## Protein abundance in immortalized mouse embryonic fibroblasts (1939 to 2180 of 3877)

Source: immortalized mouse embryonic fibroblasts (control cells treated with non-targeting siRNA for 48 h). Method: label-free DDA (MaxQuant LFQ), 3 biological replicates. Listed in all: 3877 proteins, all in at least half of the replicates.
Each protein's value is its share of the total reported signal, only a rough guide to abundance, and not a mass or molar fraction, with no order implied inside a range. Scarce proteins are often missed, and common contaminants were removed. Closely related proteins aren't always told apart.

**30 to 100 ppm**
Gene name	Description
Acy1	Aminoacylase-1
Adam10	Disintegrin and metalloproteinase domain-containing protein 10
Add1	Alpha-adducin
Adissp	Adipose-secreted signaling protein
Adprh	ADP-ribosylhydrolase ARH1
Agfg1	Arf-GAP domain and FG repeat-containing protein 1
Ahctf1	Protein ELYS
Akr1e2	1,5-anhydro-D-fructose reductase
Akt1	RAC-alpha serine/threonine-protein kinase
Aldh16a1	Aldehyde dehydrogenase family 16 member A1
Ampd2	AMP deaminase 2
Anapc7	Anaphase-promoting complex subunit 7
Ankle2	Ankyrin repeat and LEM domain-containing protein 2
Anxa8	Annexin A8
Ap3m1	AP-3 complex subunit mu-1
Arf5	ADP-ribosylation factor 5
Arfgef2	Brefeldin A-inhibited guanine nucleotide-exchange protein 2
Arl1	ADP-ribosylation factor-like protein 1
Armc1	Armadillo repeat-containing protein 1
Aspscr1	Tether containing UBX domain for GLUT4
Atf1	Cyclic AMP-dependent transcription factor ATF-1
Aurkb	Aurora kinase B
Bak1	Bcl-2 homologous antagonist/killer
Bax	Apoptosis regulator BAX
Bid	BH3-interacting domain death agonist
Blvrb	Flavin reductase (NADPH)
Brd2	Bromodomain-containing protein 2
Brk1	Protein BRICK1
Bsg	Basigin
Btf3l4	Transcription factor BTF3 homolog 4
Bub1b	Mitotic checkpoint serine/threonine-protein kinase BUB1 beta
Camk2g	Calcium/calmodulin-dependent protein kinase type II subunit gamma
Cand2	Cullin-associated NEDD8-dissociated protein 2
Cav2	Caveolin-2
Cbr1	Carbonyl reductase [NADPH] 1
Ccdc25	Coiled-coil domain-containing protein 25
Cdc40	Pre-mRNA-processing factor 17
Chp1	Calcineurin B homologous protein 1
Ciao1	Probable cytosolic iron-sulfur protein assembly protein CIAO1
Ciao2b	Cytosolic iron-sulfur assembly component 2B
Ckap2	Cytoskeleton-associated protein 2
Cks1b	Cyclin-dependent kinases regulatory subunit 1
Cnpy3	Protein canopy homolog 3
Col4a1	Collagen alpha-1(IV) chain
Crip2	Cysteine-rich protein 2
Crlf3	Cytokine receptor-like factor 3
Cryab	Alpha-crystallin B chain
Ctbp2	C-terminal-binding protein 2
Ctcf	Transcriptional repressor CTCF
Ctdp1	RNA polymerase II subunit A C-terminal domain phosphatase
Cth	Cystathionine gamma-lyase
Ctps2	CTP synthase 2
Ctsz	Cathepsin Z
Cyb5b	Cytochrome b5 type B
Dapk1	Death-associated protein kinase 1
Dbr1	Lariat debranching enzyme
Dcaf8	DDB1- and CUL4-associated factor 8
Dclk1	Serine/threonine-protein kinase DCLK1
Dctn4	Dynactin subunit 4
Dcun1d1	DCN1-like protein 1
Dhx30	ATP-dependent RNA helicase DHX30
Dlg1	Disks large homolog 1
Dpy30	Protein dpy-30 homolog
Dync1li2	Cytoplasmic dynein 1 light intermediate chain 2
Ect2	Protein ECT2
Edc3	Enhancer of mRNA-decapping protein 3
Eed	Polycomb protein EED
Ehbp1l1	EH domain-binding protein 1-like protein 1
Eif4a2	Eukaryotic initiation factor 4A-II
Eml4	Echinoderm microtubule-associated protein-like 4
Enoph1	Enolase-phosphatase E1
Ep300	Histone acetyltransferase p300
Ephx1	Epoxide hydrolase 1
Ergic1	Endoplasmic reticulum-Golgi intermediate compartment protein 1
Eri1	3'-5' exoribonuclease 1
Esf1	ESF1 homolog
Exosc5	Exosome complex component RRP46
F11r	Junctional adhesion molecule A
Fads1	Acyl-CoA (8-3)-desaturase
Faf2	FAS-associated factor 2
Fam114a2	Protein FAM114A2
Fam162a	Protein FAM162A
Fam98b	Protein FAM98B
Fhl3	Four and a half LIM domains protein 3
Fkbp11	Peptidyl-prolyl cis-trans isomerase FKBP11
Fxr2	RNA-binding protein FXR2
Galk2	N-acetylgalactosamine kinase
Get4	Golgi to ER traffic protein 4 homolog
Glb1	Beta-galactosidase
Glyr1	Cytokine-like nuclear factor N-PAC
Gnai3	Guanine nucleotide-binding protein G(i) subunit alpha-3
Gng12	Guanine nucleotide-binding protein G(I)/G(S)/G(O) subunit gamma-12
Gnpnat1	Glucosamine 6-phosphate N-acetyltransferase
Golga2	Golgin subfamily A member 2
Golga3	Golgin subfamily A member 3
Grhpr	Glyoxylate reductase/hydroxypyruvate reductase
Gtf2e2	General transcription factor IIE subunit 2
H1-1	Histone H1.1
H6pd	GDH/6PGL endoplasmic bifunctional protein
Hectd1	E3 ubiquitin-protein ligase HECTD1
Iars2	Isoleucine--tRNA ligase, mitochondrial
Ifitm3	Interferon-induced transmembrane protein 3
Ilkap	Integrin-linked kinase-associated serine/threonine phosphatase 2C
Ints1	Integrator complex subunit 1
IntS13	Integrator complex subunit 13
Itga6	Integrin alpha-6
Iws1	Protein IWS1 homolog
Jmjd1c	Probable JmjC domain-containing histone demethylation protein 2C
Kank2	KN motif and ankyrin repeat domain-containing protein 2
Kif20b	Kinesin-like protein KIF20B
Knstrn	Small kinetochore-associated protein
Kpna1	Importin subunit alpha-5
Lama5	Laminin subunit alpha-5
Lamb2	Laminin subunit beta-2
Leo1	RNA polymerase-associated protein LEO1
Letm1	Mitochondrial proton/calcium exchanger protein
Lmf2	Lipase maturation factor 2
Lsg1	Large subunit GTPase 1 homolog
Lypla1	Acyl-protein thioesterase 1
Map4k4	Mitogen-activated protein kinase kinase kinase kinase 4
Mark2	Serine/threonine-protein kinase MARK2
Mcfd2	Multiple coagulation factor deficiency protein 2 homolog
Mcts1/Mcts2	Malignant T-cell-amplified sequence 1
Mettl16	RNA N(6)-adenosine-methyltransferase METTL16
Mfap1b/Mfap1a	Microfibrillar-associated protein 1B
Mon2	Protein MON2 homolog
Mta1	Metastasis-associated protein MTA1
Mtor	Serine/threonine-protein kinase mTOR
Ncapg2	Condensin-2 complex subunit G2
Ncbp2	Nuclear cap-binding protein subunit 2
Ncbp3	Nuclear cap-binding protein subunit 3
Ncoa5	Nuclear receptor coactivator 5
Ndufa10	NADH dehydrogenase [ubiquinone] 1 alpha subcomplex subunit 10, mitochondrial
Ndufa9	NADH dehydrogenase [ubiquinone] 1 alpha subcomplex subunit 9, mitochondrial
Ndufaf2	NADH dehydrogenase [ubiquinone] 1 alpha subcomplex assembly factor 2
Nemf	Ribosome quality control complex subunit NEMF
Nf1	Neurofibromin
Nfkb1	Nuclear factor NF-kappa-B p105 subunit
Nipbl	Nipped-B-like protein
Noc3l	Nucleolar complex protein 3 homolog
Nol10	Nucleolar protein 10
Nptn	Neuroplastin
Nup35	Nucleoporin NUP35
Nup88	Nuclear pore complex protein Nup88
Osbpl11	Oxysterol-binding protein-related protein 11
Osbpl9	Oxysterol-binding protein-related protein 9
Otud4	OTU domain-containing protein 4
Papola	Poly(A) polymerase alpha
Pbk	Lymphokine-activated killer T-cell-originated protein kinase
Pcyox1	Prenylcysteine oxidase 1
Pcyt1a	Choline-phosphate cytidylyltransferase A
Pdcd10	Programmed cell death protein 10
Pdgfrb	Platelet-derived growth factor receptor beta
Pef1	Peflin
Pelp1	Proline-, glutamic acid- and leucine-rich protein 1
Phax	Phosphorylated adapter RNA export protein
Pin4	Peptidyl-prolyl cis-trans isomerase NIMA-interacting 4
Plod1	Procollagen-lysine,2-oxoglutarate 5-dioxygenase 1
Pml	Protein PML
Pmm2	Phosphomannomutase 2
Pmvk	Phosphomevalonate kinase
Pno1	RNA-binding protein PNO1
Pnpt1	Polyribonucleotide nucleotidyltransferase 1, mitochondrial
Pofut1	GDP-fucose protein O-fucosyltransferase 1
Pold1	DNA polymerase delta catalytic subunit
Pole	DNA polymerase epsilon catalytic subunit A
Polr2d	DNA-directed RNA polymerase II subunit RPB4
Ppig	Peptidyl-prolyl cis-trans isomerase G
Ppm1b	Protein phosphatase 1B
Ppp4r1	Serine/threonine-protein phosphatase 4 regulatory subunit 1
Ppp4r2	Serine/threonine-protein phosphatase 4 regulatory subunit 2
Prc1	Protein regulator of cytokinesis 1
Prkag1	5'-AMP-activated protein kinase subunit gamma-1
Prkcd	Protein kinase C delta type
Prorsd1	Prolyl-tRNA synthetase associated domain-containing protein 1
Prpf38b	Pre-mRNA-splicing factor 38B
Ptgr1	Prostaglandin reductase 1
Ptk7	Inactive tyrosine-protein kinase 7
Pxn	Paxillin
Rab21	Ras-related protein Rab-21
Rab34	Ras-related protein Rab-34
Rabggta	Geranylgeranyl transferase type-2 subunit alpha
Racgap1	Rac GTPase-activating protein 1
Rad23a	UV excision repair protein RAD23 homolog A
Rbfox2/Rbfox1	RNA binding protein fox-1 homolog 2
Rif1	Telomere-associated protein RIF1
Rnaseh2a	Ribonuclease H2 subunit A
Rnf2	E3 ubiquitin-protein ligase RING2
Rpe	Ribulose-phosphate 3-epimerase
Rpf2	Ribosome production factor 2 homolog
Rpia	Ribose-5-phosphate isomerase
Rtf1	RNA polymerase-associated protein RTF1 homolog
Samd4a	Protein Smaug homolog 1
Scyl2	SCY1-like protein 2
Sec16a	Protein transport protein Sec16A
Septin5	Septin-5
Setd7	Histone-lysine N-methyltransferase SETD7
Sf3b6	Splicing factor 3B subunit 6
Sh3kbp1	SH3 domain-containing kinase-binding protein 1
Slc38a2	Sodium-coupled neutral amino acid symporter 2
Smad2	Mothers against decapentaplegic homolog 2
Spcs2	Signal peptidase complex subunit 2
Sptlc2	Serine palmitoyltransferase 2
Src	Proto-oncogene tyrosine-protein kinase Src
Srpra	Signal recognition particle receptor subunit alpha
Srprb	Signal recognition particle receptor subunit beta
Stat1	Signal transducer and activator of transcription 1
Stat5b	Signal transducer and activator of transcription 5B
Stt3a	Dolichyl-diphosphooligosaccharide--protein glycosyltransferase subunit STT3A
Surf6	Surfeit locus protein 6
Suz12	Polycomb protein Suz12
Tbrg4	FAST kinase domain-containing protein 4
Thoc5	THO complex subunit 5 homolog
Thumpd1	THUMP domain-containing protein 1
Tiprl	TIP41-like protein
Tmed9	Transmembrane emp24 domain-containing protein 9
Tmtc3	Protein O-mannosyl-transferase TMTC3
Tor1b	Torsin-1B
Tpd52	Tumor protein D52
Trim16	Tripartite motif-containing protein 16
Trim47	E3 ubiquitin-protein ligase TRIM47
Trio	Triple functional domain protein
Tubb3	Tubulin beta-3 chain
Txndc12	Thioredoxin domain-containing protein 12
Uap1	UDP-N-acetylhexosamine pyrophosphorylase
Uba5	Ubiquitin-like modifier-activating enzyme 5
Ube3a	Ubiquitin-protein ligase E3A
Uck2	Uridine-cytidine kinase 2
Unc45a	Protein unc-45 homolog A
Usp48	Ubiquitin carboxyl-terminal hydrolase 48
Utp6	U3 small nucleolar RNA-associated protein 6 homolog
Vac14	Protein VAC14 homolog
Vps35l	VPS35 endosomal protein-sorting factor-like
Vps4a	Vacuolar protein sorting-associated protein 4A
Wbp11	WW domain-binding protein 11
Wdr5	WD repeat-containing protein 5
Wdr74	WD repeat-containing protein 74
Ykt6	Synaptobrevin homolog YKT6
Ylpm1	YLP motif-containing protein 1
Ythdf1	YTH domain-containing family protein 1
Zc3h18	Zinc finger CCCH domain-containing protein 18
Znrd2	Protein ZNRD2